I79_012485 – Phosphoglycerate kinase in Cricetulus griseus

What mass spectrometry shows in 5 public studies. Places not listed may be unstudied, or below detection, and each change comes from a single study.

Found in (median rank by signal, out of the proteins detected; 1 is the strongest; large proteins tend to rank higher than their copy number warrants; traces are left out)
- CHO-K1 cells [#520 of 4400 (3 studies, 200 to 690)]
- CHO-K1GS cells [#1200 of 4700 (1 study)]

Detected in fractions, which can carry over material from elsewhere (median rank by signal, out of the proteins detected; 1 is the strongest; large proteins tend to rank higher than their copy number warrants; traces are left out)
- CHO cells, subcellular fractions pooled [#160 of 4600 (1 study)]
- CHO cells, culture medium [#95 of 1400 (1 study)]